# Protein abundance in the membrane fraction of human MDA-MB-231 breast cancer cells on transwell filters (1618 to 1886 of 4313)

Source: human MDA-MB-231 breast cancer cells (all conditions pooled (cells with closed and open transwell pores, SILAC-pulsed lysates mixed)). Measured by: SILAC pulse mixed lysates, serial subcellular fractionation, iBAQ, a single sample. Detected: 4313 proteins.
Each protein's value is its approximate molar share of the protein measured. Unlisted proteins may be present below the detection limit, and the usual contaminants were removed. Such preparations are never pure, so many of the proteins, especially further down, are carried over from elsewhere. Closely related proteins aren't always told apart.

| rank | gene | protein id | protein | share (ppm) |
| --- | --- | --- | --- | --- |
| 1618 | GUK1 | Q16774 | Guanylate kinase | 50 |
| 1619 | ESD | P10768 | S-formylglutathione hydrolase | 49 |
| 1620 | DCXR | Q7Z4W1 | L-xylulose reductase | 49 |
| 1621 | CARS1 | P49589 | Cysteine--tRNA ligase, cytoplasmic | 49 |
| 1622 | SFT2D1 | Q8WV19 | Vesicle transport protein SFT2A | 49 |
| 1623 | TARS2 | Q9BW92 | Threonine--tRNA ligase, mitochondrial | 49 |
| 1624 | EHD2 | Q9NZN4 | EH domain-containing protein 2 | 49 |
| 1625 | CTSC | P53634 | Dipeptidyl peptidase 1 | 49 |
| 1626 | PML | P29590 | Protein PML | 49 |
| 1627 | STXBP3 | O00186 | Syntaxin-binding protein 3 | 49 |
| 1628 | NMES1 | Q9C002 | Normal mucosa of esophagus-specific gene 1 protein | 49 |
| 1629 | TUBB2A | Q13885 | Tubulin beta-2A chain | 49 |
| 1630 | VMA12 | Q8N511 | Vacuolar ATPase assembly protein VMA12 | 49 |
| 1631 | HDGFL2 | Q7Z4V5 | Hepatoma-derived growth factor-related protein 2 | 49 |
| 1632 | ZFPL1 | O95159 | Zinc finger protein-like 1 | 49 |
| 1633 | NDUFB9 | Q9Y6M9 | NADH dehydrogenase [ubiquinone] 1 beta subcomplex subunit 9 | 49 |
| 1634 | MIA2 | Q96PC5 | Melanoma inhibitory activity protein 2 | 48 |
| 1635 | RAE1 | P78406 | mRNA export factor RAE1 | 48 |
| 1636 | OTUB1 | Q96FW1 | Ubiquitin thioesterase OTUB1 | 48 |
| 1637 | POLE3 | Q9NRF9 | DNA polymerase epsilon subunit 3 | 48 |
| 1638 | MRPL3 | P09001 | Large ribosomal subunit protein uL3m | 48 |
| 1639 | CALD1 | Q05682 | Caldesmon | 48 |
| 1640 | SLC29A1 | Q99808 | Equilibrative nucleoside transporter 1 | 48 |
| 1641 | DCBLD2 | Q96PD2 | Discoidin, CUB and LCCL domain-containing protein 2 | 48 |
| 1642 | SF3B5 | Q9BWJ5 | Splicing factor 3B subunit 5 | 48 |
| 1643 | EIF4EBP1 | Q13541 | Eukaryotic translation initiation factor 4E-binding protein 1 | 48 |
| 1644 | GALNT7 | Q86SF2 | N-acetylgalactosaminyltransferase 7 | 48 |
| 1645 | GTF2A2 | P52657 | Transcription initiation factor IIA subunit 2 | 48 |
| 1646 | FARSB | Q9NSD9 | Phenylalanine--tRNA ligase beta subunit | 48 |
| 1647 | ZNF706 | Q9Y5V0 | Zinc finger protein 706 | 48 |
| 1648 | DHX9 | Q08211 | ATP-dependent RNA helicase A | 47 |
| 1649 | TCEAL3/TCEAL6/TCEAL5 | Q969E4 | Transcription elongation factor A protein-like 3 | 47 |
| 1650 | RPS13 | P62277 | Small ribosomal subunit protein uS15 | 47 |
| 1651 | CSTF2 | P33240 | Cleavage stimulation factor subunit 2 | 47 |
| 1652 | FLII | Q13045 | Protein flightless-1 homolog | 47 |
| 1653 | SAE1 | Q9UBE0 | SUMO-activating enzyme subunit 1 | 47 |
| 1654 | COPS2 | P61201 | COP9 signalosome complex subunit 2 | 47 |
| 1655 | PICALM | Q13492 | Phosphatidylinositol-binding clathrin assembly protein | 47 |
| 1656 | SLK | Q9H2G2 | STE20-like serine/threonine-protein kinase | 47 |
| 1657 | PRPF31 | Q8WWY3 | U4/U6 small nuclear ribonucleoprotein Prp31 | 47 |
| 1658 | WASHC2A | Q641Q2 | WASH complex subunit 2A | 47 |
| 1659 | UNC93B1 | Q9H1C4 | Protein unc-93 homolog B1 | 47 |
| 1660 | MAPK3 | P27361 | Mitogen-activated protein kinase 3 | 47 |
| 1661 | LSM8 | O95777 | U6 snRNA-associated Sm-like protein LSm8 | 47 |
| 1662 | CCDC50 | Q8IVM0 | Coiled-coil domain-containing protein 50 | 47 |
| 1663 | SPTLC2 | O15270 | Serine palmitoyltransferase 2 | 47 |
| 1664 | TSN | Q15631 | Translin | 47 |
| 1665 | XRN2 | Q9H0D6 | 5'-3' exoribonuclease 2 | 46 |
| 1666 | STING1 | Q86WV6 | Stimulator of interferon genes protein | 46 |
| 1667 | MIPEP | Q99797 | Mitochondrial intermediate peptidase | 46 |
| 1668 | SNCG | O76070 | Gamma-synuclein | 46 |
| 1669 | ANXA4 | P09525 | Annexin A4 | 46 |
| 1670 | SF3A3 | Q12874 | Splicing factor 3A subunit 3 | 46 |
| 1671 | MAP2K2 | P36507 | Dual specificity mitogen-activated protein kinase kinase 2 | 46 |
| 1672 | CHLSN | Q9BRJ6 | Protein cholesin | 46 |
| 1673 | RNMT | O43148 | mRNA cap guanine-N(7) methyltransferase | 46 |
| 1674 | GLRX5 | Q86SX6 | Glutaredoxin-related protein 5, mitochondrial | 46 |
| 1675 | PHF5A | Q7RTV0 | PHD finger-like domain-containing protein 5A | 46 |
| 1676 | FDPS | P14324 | Farnesyl pyrophosphate synthase | 46 |
| 1677 | EWSR1 | Q01844 | RNA-binding protein EWS | 46 |
| 1678 | COX17 | Q14061 | Cytochrome c oxidase copper chaperone | 46 |
| 1679 | SLC30A1 | Q9Y6M5 | Proton-coupled zinc antiporter SLC30A1 | 46 |
| 1680 | MOGS | Q13724 | Mannosyl-oligosaccharide glucosidase | 46 |
| 1681 | PTRH1 | Q86Y79 | Peptidyl-tRNA hydrolase | 45 |
| 1682 | VTA1 | Q9NP79 | Vacuolar protein sorting-associated protein VTA1 homolog | 45 |
| 1683 | LMNB1 | P20700 | Lamin-B1 | 45 |
| 1684 | EIF3C/EIF3CL | Q99613 | Eukaryotic translation initiation factor 3 subunit C | 45 |
| 1685 | RAB31 | Q13636 | Ras-related protein Rab-31 | 45 |
| 1686 | LAMB3 | Q13751 | Laminin subunit beta-3 | 45 |
| 1687 | STRN4 | Q9NRL3 | Striatin-4 | 45 |
| 1688 | CHMP5 | Q9NZZ3 | Charged multivesicular body protein 5 | 45 |
| 1689 | PSEN1 | P49768 | Presenilin-1 | 45 |
| 1690 | CD276 | Q5ZPR3 | CD276 antigen | 44 |
| 1691 | CLNS1A | P54105 | Methylosome subunit pICln | 44 |
| 1692 | TRIP11 | Q15643 | Thyroid receptor-interacting protein 11 | 44 |
| 1693 | TMX3 | Q96JJ7 | Protein disulfide-isomerase TMX3 | 44 |
| 1694 | MAP1B | P46821 | Microtubule-associated protein 1B | 44 |
| 1695 | LOX | P28300 | Protein-lysine 6-oxidase | 44 |
| 1696 | PPP1CB | P62140 | Serine/threonine-protein phosphatase PP1-beta catalytic subunit | 44 |
| 1697 | TMEM11 | P17152 | Transmembrane protein 11, mitochondrial | 44 |
| 1698 | ASF1A | Q9Y294 | Histone chaperone ASF1A | 44 |
| 1699 | TIAL1 | Q01085 | Nucleolysin TIAR | 44 |
| 1700 | HACL1 | Q9UJ83 | 2-hydroxyacyl-CoA lyase 1 | 44 |
| 1701 | TNPO1 | Q92973 | Transportin-1 | 44 |
| 1702 | QSOX2 | Q6ZRP7 | Sulfhydryl oxidase 2 | 44 |
| 1703 | SAR1A | Q9NR31 | Small COPII coat GTPase SAR1A | 44 |
| 1704 | FIS1 | Q9Y3D6 | Mitochondrial fission 1 protein | 44 |
| 1705 | PAXX | Q9BUH6 | Protein PAXX | 44 |
| 1706 | TOMM70 | O94826 | Mitochondrial import receptor subunit TOM70 | 44 |
| 1707 | PYCR2 | Q96C36 | Pyrroline-5-carboxylate reductase 2 | 44 |
| 1708 | SNX2 | O60749 | Sorting nexin-2 | 43 |
| 1709 | VPS28 | Q9UK41 | Vacuolar protein sorting-associated protein 28 homolog | 43 |
| 1710 | LUC7L | Q9NQ29 | Putative RNA-binding protein Luc7-like 1 | 43 |
| 1711 | ITGAV | P06756 | Integrin alpha-V | 43 |
| 1712 | GOLGA4 | Q13439 | Golgin subfamily A member 4 | 43 |
| 1713 | E9PLQ8 | E9PLQ8 |  | 43 |
| 1714 | COQ9 | O75208 | Ubiquinone biosynthesis protein COQ9, mitochondrial | 43 |
| 1715 | MAGT1 | Q9H0U3 | Dolichyl-diphosphooligosaccharide--protein glycosyltransferase subunit MAGT1 | 43 |
| 1716 | GATB | O75879 | Glutamyl-tRNA(Gln) amidotransferase subunit B, mitochondrial | 43 |
| 1717 | FNDC3B | Q53EP0 | Fibronectin type III domain-containing protein 3B | 43 |
| 1718 | PPM1A | P35813 | Protein phosphatase 1A | 43 |
| 1719 | FN3KRP | Q9HA64 | Ketosamine-3-kinase | 43 |
| 1720 | RRM2 | P31350 | Ribonucleoside-diphosphate reductase subunit M2 | 43 |
| 1721 | TUBA4A | P68366 | Tubulin alpha-4A chain | 43 |
| 1722 | NUDCD1 | Q96RS6 | NudC domain-containing protein 1 | 43 |
| 1723 | HYPK | Q9NX55 | Huntingtin-interacting protein K | 42 |
| 1724 | SUV39H1 | O43463 | Histone-lysine N-methyltransferase SUV39H1 | 42 |
| 1725 | MTERF4 | Q7Z6M4 | Transcription termination factor 4, mitochondrial | 42 |
| 1726 | LYPLA1 | O75608 | Acyl-protein thioesterase 1 | 42 |
| 1727 | EPS15L1 | Q9UBC2 | Epidermal growth factor receptor substrate 15-like 1 | 42 |
| 1728 | RAD23B | P54727 | UV excision repair protein RAD23 homolog B | 42 |
| 1729 | SPTAN1 | Q13813 | Spectrin alpha chain, non-erythrocytic 1 | 42 |
| 1730 | CTNNB1 | P35222 | Catenin beta-1 | 42 |
| 1731 | MRPS5 | P82675 | Small ribosomal subunit protein uS5m | 42 |
| 1732 | NAA10 | P41227 | N-alpha-acetyltransferase 10 | 42 |
| 1733 | SRRM2 | Q9UQ35 | Serine/arginine repetitive matrix protein 2 | 42 |
| 1734 | DDX46 | Q7L014 | Probable ATP-dependent RNA helicase DDX46 | 41 |
| 1735 | THEM6 | Q8WUY1 | Protein THEM6 | 41 |
| 1736 | ARHGEF2 | Q92974 | Rho guanine nucleotide exchange factor 2 | 41 |
| 1737 | BYSL | Q13895 | Bystin | 41 |
| 1738 | CKB | P12277 | Creatine kinase B-type | 41 |
| 1739 | CAST | P20810 | Calpastatin | 41 |
| 1740 | SRM | P19623 | Spermidine synthase | 41 |
| 1741 | PELO | Q9BRX2 | Protein pelota homolog | 41 |
| 1742 | EIF5B | O60841 | Eukaryotic translation initiation factor 5B | 41 |
| 1743 | CASK | O14936 | Peripheral plasma membrane protein CASK | 41 |
| 1744 | AFDN | P55196 | Afadin | 41 |
| 1745 | TM9SF4 | Q92544 | Transmembrane 9 superfamily member 4 | 41 |
| 1746 | IL6ST | P40189 | Interleukin-6 receptor subunit beta | 41 |
| 1747 | DCPS | Q96C86 | m7GpppX diphosphatase | 41 |
| 1748 | FXR2 | P51116 | RNA-binding protein FXR2 | 41 |
| 1749 | UTRN | P46939 | Utrophin | 41 |
| 1750 | UGP2 | Q16851 | UTP--glucose-1-phosphate uridylyltransferase | 40 |
| 1751 | POGLUT3 | Q7Z4H8 | Protein O-glucosyltransferase 3 | 40 |
| 1752 | NMT1 | P30419 | Glycylpeptide N-tetradecanoyltransferase 1 | 40 |
| 1753 | RBMS2 | Q15434 | RNA-binding motif, single-stranded-interacting protein 2 | 40 |
| 1754 | ATP6V1F | Q16864 | V-type proton ATPase subunit F | 40 |
| 1755 | KCTD12 | Q96CX2 | BTB/POZ domain-containing protein KCTD12 | 40 |
| 1756 | PIGT | Q969N2 | GPI-anchor transamidase component PIGT | 40 |
| 1757 | CAD | P27708 | Multifunctional protein CAD | 40 |
| 1758 | VPS25 | Q9BRG1 | Vacuolar protein-sorting-associated protein 25 | 40 |
| 1759 | PTCD3 | Q96EY7 | Small ribosomal subunit protein mS39 | 40 |
| 1760 | ARFGAP2 | Q8N6H7 | ADP-ribosylation factor GTPase-activating protein 2 | 40 |
| 1761 | ABCD3 | P28288 | ATP-binding cassette sub-family D member 3 | 40 |
| 1762 | LIMD1 | Q9UGP4 | LIM domain-containing protein 1 | 40 |
| 1763 | MCU | Q8NE86 | Calcium uniporter protein, mitochondrial | 40 |
| 1764 | MRRF | Q96E11 | Ribosome-recycling factor, mitochondrial | 40 |
| 1765 | BAG3 | O95817 | BAG family molecular chaperone regulator 3 | 40 |
| 1766 | SWAP70 | Q9UH65 | Switch-associated protein 70 | 40 |
| 1767 | ELAVL1 | Q15717 | ELAV-like protein 1 | 40 |
| 1768 | STRN | O43815 | Striatin | 40 |
| 1769 | MRS2 | Q9HD23 | Magnesium transporter MRS2 homolog, mitochondrial | 40 |
| 1770 | UBAP2 | Q5T6F2 | Ubiquitin-associated protein 2 | 39 |
| 1771 | CLCC1 | Q96S66 | Chloride channel CLIC-like protein 1 | 39 |
| 1772 | FUNDC2 | Q9BWH2 | FUN14 domain-containing protein 2 | 39 |
| 1773 | CD9 | P21926 | CD9 antigen | 39 |
| 1774 | VPS4B | O75351 | Vacuolar protein sorting-associated protein 4B | 39 |
| 1775 | AK3 | Q9UIJ7 | GTP:AMP phosphotransferase AK3, mitochondrial | 39 |
| 1776 | SNRPA | P09012 | U1 small nuclear ribonucleoprotein A | 39 |
| 1777 | BUD23 | O43709 | 18S rRNA (guanine-N(7))-methyltransferase | 39 |
| 1778 | RGS10 | O43665 | Regulator of G-protein signaling 10 | 39 |
| 1779 | RAD51 | Q06609 | DNA repair protein RAD51 homolog 1 | 39 |
| 1780 | GLG1 | Q92896 | Golgi apparatus protein 1 | 39 |
| 1781 | DIS3 | Q9Y2L1 | Exosome complex exonuclease RRP44 | 39 |
| 1782 | RNPS1 | Q15287 | RNA-binding protein with serine-rich domain 1 | 39 |
| 1783 | RAB4B | P61018 | Ras-related protein Rab-4B | 39 |
| 1784 | ADAM17 | P78536 | Disintegrin and metalloproteinase domain-containing protein 17 | 39 |
| 1785 | TLE3 | Q04726 | Transducin-like enhancer protein 3 | 39 |
| 1786 | UMPS | P11172 | Uridine 5'-monophosphate synthase | 39 |
| 1787 | GCDH | Q92947 | Glutaryl-CoA dehydrogenase, mitochondrial | 39 |
| 1788 | ADSL | P30566 | Adenylosuccinate lyase | 39 |
| 1789 | DARS2 | Q6PI48 | Aspartate--tRNA ligase, mitochondrial | 38 |
| 1790 | MAGOHB | Q96A72 | Protein mago nashi homolog 2 | 38 |
| 1791 | DPP3 | Q9NY33 | Dipeptidyl peptidase 3 | 38 |
| 1792 | DDX17 | Q92841 | Probable ATP-dependent RNA helicase DDX17 | 38 |
| 1793 | ATP13A1 | Q9HD20 | Endoplasmic reticulum transmembrane helix translocase | 38 |
| 1794 | PCBD1 | P61457 | Pterin-4-alpha-carbinolamine dehydratase | 38 |
| 1795 | MMP14 | P50281 | Matrix metalloproteinase-14 | 38 |
| 1796 | LRPAP1 | P30533 | Alpha-2-macroglobulin receptor-associated protein | 38 |
| 1797 | XPO1 | O14980 | Exportin-1 | 38 |
| 1798 | PSMB3 | P49720 | Proteasome subunit beta type-3 | 38 |
| 1799 | DCTN3 | O75935 | Dynactin subunit 3 | 38 |
| 1800 | RIPK1 | Q13546 | Receptor-interacting serine/threonine-protein kinase 1 | 38 |
| 1801 | TMEM165 | Q9HC07 | Putative divalent cation/proton antiporter TMEM165 | 38 |
| 1802 | ARFGAP3 | Q9NP61 | ADP-ribosylation factor GTPase-activating protein 3 | 38 |
| 1803 | NT5C3A | Q9H0P0 | Cytosolic 5'-nucleotidase 3A | 38 |
| 1804 | EIF2B3 | Q9NR50 | Translation initiation factor eIF2B subunit gamma | 38 |
| 1805 | C12orf57 | Q99622 | Protein C10 | 38 |
| 1806 | ADAM9 | Q13443 | Disintegrin and metalloproteinase domain-containing protein 9 | 38 |
| 1807 | AASS | Q9UDR5 | Alpha-aminoadipic semialdehyde synthase, mitochondrial | 38 |
| 1808 | ETFDH | Q16134 | Electron transfer flavoprotein-ubiquinone oxidoreductase, mitochondrial | 38 |
| 1809 | PSMF1 | Q92530 | Proteasome inhibitor PI31 subunit | 37 |
| 1810 | GLIPR1 | P48060 | Glioma pathogenesis-related protein 1 | 37 |
| 1811 | DNAJC8 | O75937 | DnaJ homolog subfamily C member 8 | 37 |
| 1812 | ACADSB | P45954 | Short/branched chain specific acyl-CoA dehydrogenase, mitochondrial | 37 |
| 1813 | OXA1L | Q15070 | Mitochondrial inner membrane protein OXA1L | 37 |
| 1814 | GPS1 | Q13098 | COP9 signalosome complex subunit 1 | 37 |
| 1815 | LAMC1 | P11047 | Laminin subunit gamma-1 | 37 |
| 1816 | STX6 | O43752 | Syntaxin-6 | 37 |
| 1817 | ADD1 | P35611 | Alpha-adducin | 37 |
| 1818 | CYCS | P99999 | Cytochrome c | 37 |
| 1819 | NIPSNAP1 | Q9BPW8 | Protein NipSnap homolog 1 | 37 |
| 1820 | UNC13D | Q70J99 | Protein unc-13 homolog D | 37 |
| 1821 | SCP2 | P22307 | Sterol carrier protein 2 | 37 |
| 1822 | FBL | P22087 | rRNA 2'-O-methyltransferase fibrillarin | 37 |
| 1823 | LSG1 | Q9H089 | Large subunit GTPase 1 homolog | 37 |
| 1824 | DHX30 | Q7L2E3 | ATP-dependent RNA helicase DHX30 | 37 |
| 1825 | UBE2S | Q16763 | Ubiquitin-conjugating enzyme E2 S | 37 |
| 1826 | CROCC | Q5TZA2 | Rootletin | 37 |
| 1827 | PGD | P52209 | 6-phosphogluconate dehydrogenase, decarboxylating | 37 |
| 1828 | NQO2 | P16083 | Ribosyldihydronicotinamide dehydrogenase [quinone] | 37 |
| 1829 | SFT2D3 | Q587I9 | Vesicle transport protein SFT2C | 37 |
| 1830 | CCDC22 | O60826 | Coiled-coil domain-containing protein 22 | 37 |
| 1831 | KRAS | P01116 | GTPase KRas | 37 |
| 1832 | CUL4B | Q13620 | Cullin-4B | 37 |
| 1833 | SLC9A6 | Q92581 | Sodium/hydrogen exchanger 6 | 37 |
| 1834 | SF3B6 | Q9Y3B4 | Splicing factor 3B subunit 6 | 37 |
| 1835 | BORCS7 | Q96B45 | BLOC-1-related complex subunit 7 | 37 |
| 1836 | NEU1 | Q99519 | Sialidase-1 | 37 |
| 1837 | FUBP1 | Q96AE4 | Far upstream element-binding protein 1 | 37 |
| 1838 | CCDC6 | Q16204 | Coiled-coil domain-containing protein 6 | 36 |
| 1839 | MSRA | Q9UJ68 | Mitochondrial peptide methionine sulfoxide reductase | 36 |
| 1840 | ZW10 | O43264 | Centromere/kinetochore protein zw10 homolog | 36 |
| 1841 | LARS2 | Q15031 | Leucine--tRNA ligase, mitochondrial | 36 |
| 1842 | HOOK3 | Q86VS8 | Protein Hook homolog 3 | 36 |
| 1843 | AJUBA | Q96IF1 | LIM domain-containing protein ajuba | 36 |
| 1844 | PON2 | Q15165 | Serum paraoxonase/arylesterase 2 | 36 |
| 1845 | STXBP1 | P61764 | Syntaxin-binding protein 1 | 36 |
| 1846 | CFDP1 | Q9UEE9 | Craniofacial development protein 1 | 36 |
| 1847 | MRPS22 | P82650 | Small ribosomal subunit protein mS22 | 36 |
| 1848 | CLGN | O14967 | Calmegin | 36 |
| 1849 | ST13/ST13P5/ST13P4 | P50502 | Hsc70-interacting protein | 36 |
| 1850 | BABAM1 | Q9NWV8 | BRISC and BRCA1-A complex member 1 | 36 |
| 1851 | GON7 | Q9BXV9 | EKC/KEOPS complex subunit GON7 | 35 |
| 1852 | WARS1 | P23381 | Tryptophan--tRNA ligase, cytoplasmic | 35 |
| 1853 | AP3S1 | Q92572 | AP-3 complex subunit sigma-1 | 35 |
| 1854 | MICAL2 | O94851 | [F-actin]-monooxygenase MICAL2 | 35 |
| 1855 | NRBP1 | Q9UHY1 | Nuclear receptor-binding protein | 35 |
| 1856 | SNW1 | Q13573 | SNW domain-containing protein 1 | 35 |
| 1857 | NDUFS8 | O00217 | NADH dehydrogenase [ubiquinone] iron-sulfur protein 8, mitochondrial | 35 |
| 1858 | UBA6 | A0AVT1 | Ubiquitin-like modifier-activating enzyme 6 | 35 |
| 1859 | VPS26A | O75436 | Vacuolar protein sorting-associated protein 26A | 35 |
| 1860 | HAGH | Q16775 | Hydroxyacylglutathione hydrolase, mitochondrial | 35 |
| 1861 | SLC20A1 | Q8WUM9 | Sodium-dependent phosphate transporter 1 | 35 |
| 1862 | CHP1 | Q99653 | Calcineurin B homologous protein 1 | 35 |
| 1863 | ITGB5 | P18084 | Integrin beta-5 | 35 |
| 1864 | AIMP2 | Q13155 | Aminoacyl tRNA synthase complex-interacting multifunctional protein 2 | 35 |
| 1865 | DNAJC1 | Q96KC8 | DnaJ homolog subfamily C member 1 | 35 |
| 1866 | NME3 | Q13232 | Nucleoside diphosphate kinase 3 | 35 |
| 1867 | SRXN1 | Q9BYN0 | Sulfiredoxin-1 | 35 |
| 1868 | MORF4L2 | Q15014 | Mortality factor 4-like protein 2 | 35 |
| 1869 | SRSF9 | Q13242 | Serine/arginine-rich splicing factor 9 | 35 |
| 1870 | POFUT1 | Q9H488 | GDP-fucose protein O-fucosyltransferase 1 | 35 |
| 1871 | LACTB | P83111 | Serine beta-lactamase-like protein LACTB, mitochondrial | 34 |
| 1872 | PNPO | Q9NVS9 | Pyridoxine-5'-phosphate oxidase | 34 |
| 1873 | TMEM126A | Q9H061 | Transmembrane protein 126A | 34 |
| 1874 | ADGRG1 | Q9Y653 | Adhesion G-protein coupled receptor G1 | 34 |
| 1875 | CDC42EP1 | Q00587 | Cdc42 effector protein 1 | 34 |
| 1876 | RIDA | P52758 | 2-iminobutanoate/2-iminopropanoate deaminase | 34 |
| 1877 | MYO1C | O00159 | Unconventional myosin-Ic | 34 |
| 1878 | HSPBP1 | Q9NZL4 | Hsp70-binding protein 1 | 34 |
| 1879 | NUP43 | Q8NFH3 | Nucleoporin Nup43 | 34 |
| 1880 | ISCA2 | Q86U28 | Iron-sulfur cluster assembly 2 homolog, mitochondrial | 34 |
| 1881 | EIF4A2 | Q14240 | Eukaryotic initiation factor 4A-II | 34 |
| 1882 | EIF2B5 | Q13144 | Translation initiation factor eIF2B subunit epsilon | 34 |
| 1883 | OGFOD3 | Q6PK18 | 2-oxoglutarate and iron-dependent oxygenase domain-containing protein 3 | 34 |
| 1884 | HUWE1 | Q7Z6Z7 | E3 ubiquitin-protein ligase HUWE1 | 34 |
| 1885 | TOM1 | O60784 | Target of Myb1 membrane trafficking protein | 34 |
| 1886 | GAPVD1 | Q14C86 | GTPase-activating protein and VPS9 domain-containing protein 1 | 34 |